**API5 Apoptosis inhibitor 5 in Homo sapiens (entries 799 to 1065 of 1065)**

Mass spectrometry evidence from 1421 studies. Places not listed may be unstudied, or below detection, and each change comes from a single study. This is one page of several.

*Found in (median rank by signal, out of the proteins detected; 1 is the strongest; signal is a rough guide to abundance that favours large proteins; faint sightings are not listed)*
melanoma tumor  #1800 of 2700 (1 study)
right atrium  #2600 of 5200 (2 studies, 2500 to 2700)
SaOS-2 cells  #2700 of 5400 (2 studies, 770 to 4600)
right atrial appendage  #2300 of 3900 (1 study)
brown adipocytes  #2000 of 3100 (1 study)
left atrium  #2700 of 5300 (1 study)
subcutaneous adipose tissue  #2600 of 4800 (2 studies, 2500 to 2700)
stratum corneum  #2200 of 3500 (1 study)
hippocampus  #2600 of 4500 (2 studies, 2400 to 2700)
interventricular septum  #2900 of 5400 (1 study)
premotor cortex  #2500 of 3700 (1 study)
entorhinal cortex  #2900 of 4800 (1 study)
cultured adipocytes  #3300 of 6000 (1 study)
brainstem  #2800 of 4000 (1 study)
substantia nigra  #3300 of 5200 (1 study)
CA1 region of hippocampus  #3500 of 5300 (1 study)

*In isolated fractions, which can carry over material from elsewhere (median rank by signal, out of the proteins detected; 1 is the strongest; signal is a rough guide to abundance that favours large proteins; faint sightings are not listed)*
BEAS-2B cells, nucleus  #95 of 3600 (1 study)
SU-DHL-5 cells, chromatin  #120 of 3400 (1 study)
pancreatic cancer cell lines, nucleus  #110 of 2800 (1 study)
HAP1 cells, nucleus  #100 of 2400 (1 study)
naive pluripotent stem cells, chromatin  #160 of 5600 (1 study)
REH cells, nucleus  #86 of 1400 (1 study)
fibroblasts, nucleus  #220 of 6600 (1 study)
fibroblasts, nucleus (Homo sapiens with Murine respirovirus)  #240 of 6600 (1 study)
JEG-3 cells, extracellular vesicles  #120 of 1600 (1 study)
Jurkat cells, nucleus  #140 of 1900 (1 study)
U2OS cells, nucleus  #180 of 3100 (1 study)
RPE1 cells, chromatin  #230 of 4600 (1 study)
HEK293F cells, nucleus  #250 of 5100 (1 study)
Huh7 cells, nucleus  #240 of 4200 (1 study)
HEK293 cells, chromatin  #250 of 4500 (1 study)
KBM-7 cells, chromatin  #240 of 3200 (1 study)
HEK293 cells, Sarkosyl-soluble fraction  #250 of 3300 (1 study)
MDA-MB-231 cells, nucleus  #300 of 4600 (1 study)
iPSC-derived cardiac fibroblast matrix, decellularized extracellular matrix  #400 of 5700 (1 study)
HD-MB03 cells, nucleus  #250 of 2200 (1 study)
HEK293 cells, nucleoplasm  #330 of 3700 (2 studies, 270 to 390)
K562 cells, NP-40-soluble fraction  #400 of 5400 (1 study)
JEG-3 cells, extracellular vesicles (Homo sapiens with Zika virus)  #230 of 1600 (1 study)
glioblastoma cells, mitochondria-associated membranes  #500 of 7500 (1 study)
KU812 cells, RNA-binding proteome  #220 of 1400 (1 study)
pancreatic cancer cell lines, culture medium  #380 of 4100 (1 study)
hippocampus, RIPA buffer extract  #390 of 4200 (1 study)
HEK293 cells, soluble fraction  #400 of 4300 (1 study)
BLaER1 cells, chromatin  #460 of 4800 (1 study)
colorectal cancer organoids, culture medium  #400 of 3700 (1 study)
MDA-MB-468 cells, culture medium  #340 of 2400 (1 study)
NCI-H358 cells in decellularized lung scaffold, extracellular matrix extract (Homo sapiens with Rattus norvegicus)  #380 of 3000 (1 study)
pancreatic cancer cells, culture medium  #260 of 1300 (1 study)
kidney organoids, cellular fraction  #480 of 4100 (1 study)
HEK293 cells, culture medium  #390 of 2500 (1 study)
foreskin fibroblasts, nucleus  #530 of 4500 (1 study)
HCT116 cells, nucleus  #440 of 3100 (4 studies, 210 to 630)
HEK293F cells, sucrose cushion pellet  #370 of 2000 (1 study)
NCCIT cells, membranes  #490 of 3400 (1 study)
retina, RIPA buffer extract  #570 of 4600 (1 study)
HEK293F cells, cytoplasm  #640 of 5700 (1 study)
Huh7 cells, cytoplasm  #640 of 5700 (1 study)
brain microvascular endothelial cells, extracellular vesicles  #460 of 2900 (1 study)
LoVo cells, culture medium  #390 of 2100 (1 study)
colorectal cancer cell lines, culture medium  #550 of 4100 (1 study)
DiFi cells, supermeres  #290 of 1100 (2 studies, 190 to 390)
lung cancer cell lines, culture medium  #560 of 4100 (1 study)
PC-3 cells, membranes  #590 of 4600 (1 study)
HEK293 cells, exported nanoparticle-condensate complexes  #440 of 2500 (1 study)
hippocampus, lysis buffer extract  #600 of 4300 (1 study)
HEK293 cells, nucleus  #320 of 1200 (1 study)
SiHa cells, cytoplasm  #430 of 2200 (1 study)
IMR-90 cells, insoluble fraction  #810 of 7300 (1 study)
NCI-H2081 cells, culture medium  #360 of 1400 (1 study)
IMR-90 cells, soluble fraction  #800 of 7100 (1 study)
PANC-1 cells, culture medium  #510 of 2800 (1 study)
HL-60 cells, nucleus  #350 of 1300 (1 study)
fetal cortex cerebroids, insoluble extracellular matrix fraction  #480 of 2500 (1 study)
HBEC34-KT cells, culture medium  #690 of 5000 (1 study)
MDA-MB-231 cells, sheddome supernatant  #440 of 2100 (1 study)
pancreatic cancer stem cells, culture medium  #370 of 1400 (1 study)
rhabdomyosarcoma cells, membranes  #660 of 4500 (1 study)
COLO 205 cells, culture medium  #500 of 2200 (1 study)
HEK293T cells, FUS droplets  #520 of 2400 (1 study)
MIA PaCa-2 cells, membranes  #520 of 2300 (1 study)
C-33 A cells, cytoplasm  #530 of 2300 (1 study)
HCT116 cells, culture medium  #540 of 2400 (1 study)
MDS-L cells, nucleus  #540 of 2400 (1 study)
WI-26 fibroblasts, culture medium  #490 of 2000 (1 study)
Caco-2 cells, culture medium  #520 of 2200 (1 study)
MCF7 cells, extracellular vesicles  #580 of 2600 (1 study)
brain microvascular endothelial cells, culture medium  #480 of 1700 (1 study)
HEK293T cells, microsomes  #930 of 6400 (1 study)
HT-29 cells, culture medium  #540 of 2200 (1 study)
fetal cortex cerebroids, cellular CHAPS-soluble fraction  #620 of 2700 (1 study)
kidney organoids, extracellular matrix  #720 of 3500 (1 study)
HEK293 cells, cytosol  #720 of 3500 (1 study)
iPSC-derived astrocytes, culture medium  #700 of 3100 (1 study)
cancer-associated fibroblasts, culture medium  #800 of 4100 (1 study)
ASC52telo cells, extracellular vesicles  #770 of 3700 (1 study)
Man-13 embryonic stem cells, culture medium  #620 of 2300 (1 study)
LoVo cells, extracellular vesicles  #570 of 2000 (1 study)
MEG-01 cells, secretome  #640 of 2300 (1 study)
HEK293T cells, REEP5-positive ER membrane vesicles  #800 of 3700 (1 study)
BxPC-3 cells, culture medium  #670 of 2600 (1 study)
umbilical vein endothelial cells, mitochondria (Homo sapiens with Acinetobacter baumannii)  #700 of 2600 (1 study)
HCT116 cells, cytoplasm  #790 of 3200 (1 study)
LNCaP cells, extracellular vesicles  #870 of 3800 (1 study)
retina, lysis buffer extract  #930 of 4400 (1 study)
HCT116 cells, membranes  #780 of 3100 (2 studies, 650 to 920)
glioblastoma cells, culture medium  #690 of 2400 (1 study)
HNSCC cell lines, culture medium  #790 of 3000 (1 study)
HUVEC, culture medium  #810 of 3100 (1 study)
LS1034 cells, culture medium  #1100 of 5700 (1 study)
KM12L4a cells, culture medium  #780 of 2700 (1 study)
engineered vascular tissue, soluble extract  #1300 of 8100 (1 study)
SW480 cells, culture medium  #900 of 3700 (2 studies, 490 to 1300)
HEK293F cells, cytosol  #800 of 2900 (1 study)
MDA-MB-231 cells, culture medium  #800 of 2800 (2 studies)
pancreatic ductal adenocarcinoma cells, secretome  #840 of 3100 (1 study)
NGP cells, plasma membrane  #1200 of 5500 (1 study)
pancreatic cancer cell lines, cell surface  #1000 of 3600 (1 study)
BEAS-2B cells, cytoplasm  #1000 of 3800 (1 study)
neuroblastoma xenograft, plasma membrane  #1300 of 4400 (1 study)
HEK293 cells, mitochondria  #1600 of 7000 (2 studies, 1500 to 1800)
fibroblasts, organelles  #1700 of 6700 (1 study)
fibroblasts, cytosol  #1700 of 6100 (1 study)
foreskin fibroblasts, cytoplasm  #1700 of 5900 (1 study)

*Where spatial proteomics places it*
nucleus  U2OS cells, NCI-H1975 cells, NCI-H2009 cells, NCI-H727 cells, Flp-In 293 cells, liver, HEK293 cells, SGBS adipocytes, SGBS preadipocytes, iNeurons, CFBE41o- cells

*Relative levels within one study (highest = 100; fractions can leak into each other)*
HCC1187 cells 100, SK-BR-3 cells 75, HCC1569 cells 71, MCF7 cells 67, down to LCC2 cells 53
SUM149PT cells 100, CAL-51 cells 74, HCC1419 cells 70, BT-20 cells 67, down to HCC1143 cells 57
induced pluripotent stem cells 100, neural progenitor cells 82, cortical neurons 28
Kupffer cells 100, liver sinusoidal endothelial cells 57, hepatocytes 39, hepatic stellate cells 30
COR-L24 cells 100, KYSE-270 cells 94, SU.86.86 cells 92, TT cells 48
2102Ep cells 100, embryonic stem cells 89, foreskin fibroblasts 46
induced pluripotent stem cells 100, iPSC-derived endothelial cells 45, HUVEC 44
fractions of trophectoderm stem cells: whole 100, nanovesicles 54
BLM cells 100, LPS141 cells 88, NCI-H1975 cells 86, A431 cells 78, down to NCI-H2030 cells 33
pancreatic cancer cell lines culture medium 100, colorectal cancer cell lines culture medium 74, lung cancer cell lines culture medium 74, cancer-associated fibroblasts culture medium 53
NCI-H23 cells culture medium 100, NCI-H1437 cells culture medium 54, NCI-H1975 cells culture medium 48
fractions of neural stem cells: nucleus 100, whole 38, cytosol 26
fractions of MDA-MB-231 cells: large extracellular vesicles 100, small extracellular vesicles 76, blebbisomes 44, motile vesicles 23

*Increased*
HIV-1 and SARS-CoV-2 co-infection vs mock, in primary human brain astrocytes cultured from healthy cortical tissue: 1.3× (n=3)
CHIR99021 vs untreated, in concentrated conditioned medium of human bone marrow-derived multipotent stromal cells cultured in serum-free medium: 1.5× (n=4)
CHIR99021 plus IFN-gamma vs untreated, in concentrated conditioned medium of human bone marrow-derived multipotent stromal cells cultured in serum-free medium: 1.7× (n=4)
interferon gamma (600 ng/ml, 48 h) vs DMSO vehicle control, in colorectal cancer patient-derived organoid cells expanded in culture: 1.4× (n=3)
embryoid bodies vs iPSCs, in embryoid bodies differentiated from human hi12 iPSCs vs human hi12 induced pluripotent stem cells: 1.3× (n=3)
DMAC1 knockout vs wild type, in human HEK293T cells: 2.6× (n=3)
HNF4A DNA-binding domain deletion vs wild type, at day 9, in hepatic progenitor cells (day 9 of differentiation) derived from human embryonic stem cells: 1.7× (n=4)
5 uM alpha-amanitin (24 h) vs DMSO control, in secretome (conditioned medium) of human Huh-7 cells: 1.4× (n=2)
aneurysm tissue without thrombus vs control aorta, in infrarenal abdominal aorta tissue from human adults: 1.7× (n=5)
polyomavirus BK nephropathy vs stable graft function control, in formalin-fixed paraffin-embedded kidney transplant biopsies from patients: quantified only in BK nephropathy (n=5, technical repeats)
hepatocellular carcinoma tumor vs matched adjacent non-tumor tissue, in liver tissue of hepatocellular carcinoma patients: 1.5× (n=8)
lymphocyte-rich hepatocellular carcinoma vs adjacent normal tissue, in formalin-fixed paraffin-embedded liver tissue from patients with hepatocellular carcinoma: 1.6× (n=13)
large cell neuroendocrine carcinoma vs adenocarcinoma, in early-stage non-small cell lung cancer tumours: 1.5× (n=10)
100 nM crenolanib vs DMSO control, in extracellular vesicles secreted by human MOLM-14 acute myeloid leukemia cells: 1.6× (n=3)
10 nM crenolanib plus 50 nM HPI-1 vs DMSO control, in extracellular vesicles secreted by human MOLM-14 acute myeloid leukemia cells: 1.5× (n=3)
5 uM brequinar (7 days) vs DMSO, in human PaTu-8902 pancreatic cancer cells: 1.3× (n=3)
FB23-2 (8 µM, 24 h) vs DMSO, in patient-derived SU-DIPGXIII diffuse midline glioma cells: 1.7× (n=3)
TNF plus cycloheximide (24 h) vs before treatment, in culture supernatant of human THP-1 cells: 4.8× (n=4)
H2O2 (60 min) vs untreated, in chromatin fraction of human U2OS cells: 2.2× (n=4)

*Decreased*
actinomycin D + nutlin-3a vs untreated, in human A549 lung carcinoma cells (lysate): 1.9× (n=3)
TGS1 knockdown vs control shRNA, in human acute myeloid leukaemia cells: 1.5× (n=3)
EBV infection (4 days) vs uninfected, in primary B cells isolated from human peripheral blood and cultured: 1.3× (n=3)
EBV infection (7 days) vs uninfected, in primary B cells isolated from human peripheral blood and cultured: 1.4× (n=3)
EBV infection (14 days) vs uninfected, in primary B cells isolated from human peripheral blood and cultured: 1.5× (n=3)
EBV infection (28 days) vs uninfected, in primary B cells isolated from human peripheral blood and cultured: 1.5× (n=3)
neurons vs neural progenitor cells, in cortical neurons differentiated from human induced pluripotent stem cells vs neural progenitor cells differentiated from human induced pluripotent stem cells: 2.4× (n=6)
cortical organoids (IDMA medium) vs undifferentiated iPSCs, in 10-week cortical organoids differentiated from human induced pluripotent stem cells vs human induced pluripotent stem cells (UCLiOO017-A-1 line): 2× (n=3)
cortical organoids (BrainPhys medium) vs undifferentiated iPSCs, in 10-week cortical organoids differentiated from human induced pluripotent stem cells vs human induced pluripotent stem cells (UCLiOO017-A-1 line): 4.4× (n=3)
LIN28B siRNA vs non-targeting control siRNA, in human Daoy medulloblastoma cells: 1.6× (n=3)
90 days of differentiation vs undifferentiated stem cells, in human neocortex-derived neuroepithelial stem cell cultures: 1.8× (n=3)
HSV-1 infection 36 h vs 0 h, in human gingival fibroblasts cultured in vitro: 1.6× (n=3)
HSV-1 infection 48 h vs 0 h, in human gingival fibroblasts cultured in vitro: 1.6× (n=3)
V8 protease (24 h) vs vehicle control, in culture medium of human HaCaT keratinocytes: 3.7× (n=5)
Httex1 72Q vs Httex1 16Q, in urea-soluble insoluble fraction of human HEK293 cells transfected with huntingtin exon 1 constructs: 2.1× (n=3)
cysteine-free medium vs complete medium (24 h), in human HEK293T cells: 1.5× (n=4)
LYSET knockout vs wild type, in lysosomes purified from human HEK293T cells: 1.8× (n=3)
ionizing radiation-induced senescence vs proliferating cells, in human hTERT RPE-1 retinal pigment epithelial cells: 2.1× (n=4)
MERS-CoV infection (24 h) vs mock, in human Huh7 hepatoma cells: 1.5× (n=3)
day 7 vs day 0 of differentiation, in human imBMEP-A immortalized bone marrow erythroid progenitor cells: 2.3× (n=8)
Ngn2-induced neurons (18 days) vs hiPSCs, in human hiPSC-derived Ngn2-induced neurons vs human hiPSCs: 2.5× (n=2)
day 40 neurons vs undifferentiated iPSCs, in human iPSC-derived NGN2-induced glial-free excitatory neurons (igNeurons) differentiated from iPSCs: 3.3× (n=3)
day 14 of neuronal induction vs undifferentiated iPSCs, in human iPSC-derived cells carrying doxycycline-inducible NGN2, cultured feeder-free: 1.9× (n=3)
iPSC 201B7 vs parental dermal fibroblasts, in human induced pluripotent stem cells 201B7 vs human dermal fibroblasts HDF1388 in culture: 1.8× (n=3)
iPSC-derived endothelial cells (day 21) vs undifferentiated iPSCs, in human iPSC-derived endothelial cells vs human induced pluripotent stem cells: 2.1× (n=3)
day 21 of neuronal differentiation vs undifferentiated iPSCs, in human KOLF2.1J iPSCs differentiated into neurons in culture: 1.7× (n=5)
day 28 of neuronal differentiation vs undifferentiated iPSCs, in human KOLF2.1J iPSCs differentiated into neurons in culture: 2.1× (n=5)
day 11 of differentiation vs day 0 iPSCs, in human Ff-I01 iPSCs differentiated into hepatocyte-like cells in 2D culture: 1.3× (n=3)
day 13 of differentiation vs day 0 iPSCs, in human Ff-I01 iPSCs differentiated into hepatocyte-like cells in 2D culture: 1.7× (n=3)
day 17 of differentiation vs day 0 iPSCs, in human Ff-I01 iPSCs differentiated into hepatocyte-like cells in 2D culture: 2.2× (n=2)
day 21 of differentiation vs day 0 iPSCs, in human Ff-I01 iPSCs differentiated into hepatocyte-like cells in 2D culture: 3.4× (n=3)
MYLIP knockdown vs non-targeting control, in lysosomes isolated by Lyso-IP from human K562 CRISPRi cells (total lysosomal extract): 1.5× (n=3)
ATP6V1E1 knockdown vs non-targeting control, in lysosomes isolated by Lyso-IP from human K562 CRISPRi cells (total lysosomal extract): 2.3× (n=3)
CL1-5 cell line vs CL1-0 cell line, in membrane proteins from human lung adenocarcinoma cell lines: quantified only in CL1-0 (n=3)
M2 macrophages vs monocytes, in monocyte-derived myeloid cells from healthy human blood donors vs monocytes from healthy human blood donors: 1.6× (n=3)
palbociclib (7 days) vs DMSO, in serum-containing medium, in human MDA-MB-231 breast cancer cells: 1.6× (n=2)
palbociclib (7 days) vs DMSO, serum-free medium for the last 24 h, in human MDA-MB-231 breast cancer cells: 1.4× (n=3)
formalin-fixed paraffin-embedded vs fresh frozen preservation, in WHO grade I meningioma tumour tissue from patients: 1.8× (n=8)
wheldone (1 µM, 24 h) vs DMSO, in human OV231 ovarian cancer cells: 1.7× (n=3)
day 59 duct-like organoids vs day 13 pancreatic progenitors, in pancreatic cells differentiated in vitro from human embryonic stem cell line HUES8: 1.4× (n=3)
day 18 vs day 0 of neuronal induction, 2D culture, in human ReNcell neural stem cells differentiated into neurons: 1.4× (n=2)
day 8 vs day 0 of neuronal induction, 3D culture, in human ReNcell neural stem cells differentiated into neurons: 1.7× (n=2)
day 18 vs day 0 of neuronal induction, 3D culture, in human ReNcell neural stem cells differentiated into neurons: 2.6× (n=2)
palbociclib alone (enlarged) vs palbociclib plus Torin1 for 6 days, in human RPE1 cells arrested in G1 with palbociclib: 1.3× (n=3)
periprosthetic joint infection vs non-infectious arthroplasty failure, in sonicate fluid from arthroplasty components removed at revision surgery from people: 1.7× (n=24)
temozolomide for 6 days vs untreated, in human U251 glioblastoma cells under continuous temozolomide treatment: 1.6× (n=5)
aging vs control, in human WI-38 fibroblast cells: 1.8×

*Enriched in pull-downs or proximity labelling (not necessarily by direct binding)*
FLAG-AK2 pull-down vs empty vector pull-down, both SDA crosslinked in cells, in anti-FLAG pull-downs from human 293 cells transfected with FLAG-AK2 vs anti-FLAG pull-downs from human 293 cells transfected with empty vector: 2.2× (n=3)
sHA1 pull-down vs biotin alone, in pull-downs with NeutrAvidin beads from lysates of human bone marrow stromal cells: quantified only in sHA1 (n=5)
ppsHA pull-down vs biotin alone, in pull-downs with NeutrAvidin beads from lysates of human bone marrow stromal cells: quantified only in ppsHA (n=5)
anti-RBPMS pull-down vs IgG control, in immunoprecipitates from human embryonic stem cells: quantified only in RBPMS IP (n=3)
BirA*-ALKBH5 pull-down vs BirA* alone, in streptavidin BioID pull-downs from human HEK293 T-REx Flp-In cells: 18× (n=3)
BirA-ADAR1 p110 vs BirA-GFP, both poly(I:C) treated, in BioID proximity-labeling pull-downs from human Flp-In T-REx 293 cells: quantified only in p110 poly(I:C) (n=3)
RNA1.2 sense probe vs antisense probe, in lncRNA RAP-MS pull-downs from human foreskin fibroblasts lytically infected with HCMV Toledo: quantified only in RNA1.2 sense (n=2)
RBM42-APEX2 pull-down vs parental control without APEX2, untreated, in streptavidin pull-downs of biotinylated nuclear proteins from human HCT116 cells: 12× (n=3)
RBM42-APEX2 pull-down vs parental control without APEX2, both etoposide-treated, in streptavidin pull-downs of biotinylated nuclear proteins from human HCT116 cells: 18× (n=3)
RPN11-tag pull-down vs untagged wild-type control, both crosslinked, in streptavidin pull-downs from human HCT116 cells: 2.2× (n=2)
EYA4-APEX vs cytosolic APEX, in APEX proximity-labelling streptavidin pull-downs from human HEK293 cells expressing mu-opioid receptor: 8.5× (n=3)
alkyne probe ABP816 pull-down vs DMSO, in streptavidin pull-downs of probe-labelled HEK293 cell lysate: 2.5× (n=3)
alkyne probe ABP865 pull-down vs DMSO, in streptavidin pull-downs of probe-labelled HEK293 cell lysate: 2.4× (n=3)
hydroxylamine-treated (S-palmitoylated protein enrichment) vs no hydroxylamine control, in acyl-biotin exchange streptavidin pull-downs from human HEK293 cells: 15× (n=4)
GFP-WDFY2 pull-down vs GFP alone, in GFP-Trap pull-downs from human hTERT-RPE1 cells stably expressing GFP-WDFY2 vs GFP-Trap pull-downs from human hTERT-RPE1 cells stably expressing GFP: quantified only in GFP-WDFY2 (n=3)
UV crosslinked vs no UV, in eRIC RNA-binding protein captures from nuclear fractions of human HuH7 cells: 4.9× (n=3)
UV crosslinked vs no UV, both after 100 uM arsenite for 1 h, in eRIC RNA-binding protein captures from nuclear fractions of human HuH7 cells: 4.4× (n=3)
SOX11 antibody pull-down vs IgG control, in anti-SOX11 or IgG co-immunoprecipitations from formaldehyde-crosslinked human JeKo-1 mantle cell lymphoma cells: 2.7× (n=3)
TRIM24 pull-down vs IgG, in RIME pull-downs from human MCF-7 cells: 2.7× (n=4)
Ac4GalNAz-labelled pull-down vs vehicle (DMSO) pull-down, in streptavidin pull-downs of newly synthesized extracellular matrix proteins from human NCI-H358 lung carcinoma cells grown in decellularized rat lung scaffolds: 5.2× (n=3)
anti-BCOR pull-down vs rabbit IgG, DMSO-treated cells, in RIME pull-downs from human OCI-Ly7 lymphoma cells: 6.3× (n=4)
TurboID-TAp53β pull-down vs TurboID alone, in streptavidin pull-downs from human U2OS Flp-In T-REx cells expressing TurboID fusions, induced with tetracycline for 24 h: quantified only in TAp53β (n=3)
TurboID-Δ133p53α pull-down vs TurboID alone, in streptavidin pull-downs from human U2OS Flp-In T-REx cells expressing TurboID fusions, induced with tetracycline for 24 h: quantified only in Δ133p53α (n=3)
TurboID-Δ40p53α pull-down vs TurboID alone, in streptavidin pull-downs from human U2OS Flp-In T-REx cells expressing TurboID fusions, induced with tetracycline for 24 h: quantified only in Δ40p53α (n=3)

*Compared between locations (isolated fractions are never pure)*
embryonal carcinoma cells vs foreskin fibroblasts, in Homo sapiens: 2.3× higher (n=3)
immune-enriched vs tumor-enriched cellular neighborhood, in archival FFPE triple-negative breast cancer tissue, laser-microdissected cellular neighborhoods: 1.5× lower (n=4)
CAF secretome vs colorectal cancer cell secretome, in Homo sapiens culture medium: 1.4× lower (n=9)
nucleus vs cytosol, resting cells, in Homo sapiens CD4+ T cells: 2.3× higher (n=3)
isolated cerebral vessels vs bulk cortical tissue, in cortical brain tissue of healthy adult humans: 2.5× lower (n=4)
nucleus vs cytoplasm in mock-infected cells, in Homo sapiens cultured cells: 6.8× higher (n=4)
supermeres vs extracellular vesicle pellet, 2D culture, in conditioned medium of human DiFi colorectal cancer cells: 7.7× higher (n=3)
embryonic stem cells vs foreskin fibroblasts, in Homo sapiens: 1.9× higher (n=3)
foreskin fibroblasts vs H9 embryonic stem cells, in Homo sapiens: 1.5× lower (n=3)
foreskin fibroblasts vs HS980 embryonic stem cells, in Homo sapiens: 1.4× lower (n=3)
nuclear vs cytoplasmic fraction, mock-infected, in Homo sapiens foreskin fibroblasts: 5.3× higher (n=3)
nuclear fraction vs cytoplasmic fraction, in Homo sapiens HEK293F cells: 3.4× higher (n=4)
microsomes vs cell lysate, in human HEK293T cells expressing cleavable epitope-tagged SEC61b: 1.7× lower (n=3)
HT-29 cells vs iPSCs, in Homo sapiens: 1.4× higher (n=3)
HUVECs vs iPSCs, in Homo sapiens: 2.3× lower (n=3)
neurites vs somata, wild-type ZNF804A, in Homo sapiens iPSC-derived cortical neurons: 2.7× lower (n=5)
CD44-negative GLAST-negative oligodendrocyte-like cells vs CD44-positive GLAST-positive astrocyte-like cells, in sorted cells of the IDH1-mutant astrocytoma-derived line LGG275 after growth factor withdrawal: 1.8× higher (n=3)
low-density vs normal-density neutrophils, both from G-CSF-treated donors, in Homo sapiens: 1.9× higher (n=6)
MoVes vs small EVs, in extracellular vesicles from human MDA-MB-231 breast cancer cells: 3.1× lower (n=3)
nucleus vs whole cell input, in human neural stem cells: 2.5× higher (n=4)
nucleus vs cytosol, in human neural stem cells: 3.2× higher (n=4)
stroma vs tumor epithelium, in Homo sapiens: 3.1× lower (n=15)
RKO cells vs iPSCs, in Homo sapiens: 1.3× higher (n=3)
small extracellular vesicles vs cell lysate, in human SW480 colorectal cancer cells: quantified only in SW480 lysate (n=3)
small membrane-bound remnants vs cell lysate, in human SW480 colorectal cancer cells: 3.5× lower (n=3)
small membrane-bound remnants vs cell lysate, in human SW620 colorectal cancer cells: 4.5× lower (n=3)

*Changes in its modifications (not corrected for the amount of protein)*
K202 acetylation (Q9BZZ5): HDAC3 knockout with catalytically inactive HDAC3 vs wild type, in human HAP1 cells: 1.4× higher (n=3)
S457 phosphorylation (Q9BZZ5): LB-100 (4 µM, 12 h) vs untreated, in human SW-480 colorectal adenocarcinoma cells: 4.3× higher (n=4)
S464 phosphorylation (Q9BZZ5): CT45 siRNA vs control siRNA, untreated, in human 59M ovarian cancer cells: 1.8× lower (n=4)
S464 phosphorylation (Q9BZZ5): 10% serum (10 min) vs untreated, in human HepG2 cells: 3.3× lower (n=4)
S464 phosphorylation (Q9BZZ5): monkeypox virus infection (12 h) vs mock, in human foreskin fibroblast HFF-1 cells: 2.9× higher (n=5)
S464 phosphorylation (Q9BZZ5): monkeypox virus infection (24 h) vs mock, in human foreskin fibroblast HFF-1 cells: 1.7× higher (n=5)
S464 phosphorylation (Q9BZZ5): activation for 6 h vs unstimulated, in human Jurkat T cells: 2.9× lower (n=3)
S464 phosphorylation (Q9BZZ5): okadaic acid vs untreated, in human retinal pigment epithelial cells: 1.5× lower (n=3)
S464 phosphorylation (Q9BZZ5): DYRK1B-SFB overexpression (doxycycline, 36 h) vs DYRK1B control line, in human RPE1 epithelial cells: 1.9× lower (n=2)
S464 phosphorylation (Q9BZZ5): DYRK1A(WT)-SFB overexpression vs parental, in human RPE-1 retinal pigment epithelial cells: 1.8× lower (n=4)
S464 phosphorylation (Q9BZZ5): kinase-dead DYRK1A(K188R)-SFB vs wild-type DYRK1A-SFB overexpression, in human RPE-1 retinal pigment epithelial cells: 1.6× higher (n=4)
T399 phosphorylation (Q9BZZ5): 30 min anti-IgM stimulation vs unstimulated, both with DMSO solvent, in human BL-2 Burkitt lymphoma cells: 3.5× lower (n=2)
T461 phosphorylation (Q9BZZ5): 8 days vs 0 min of differentiation, in human pluripotent stem cells differentiating into cerebral organoids: 1.5× lower (n=4)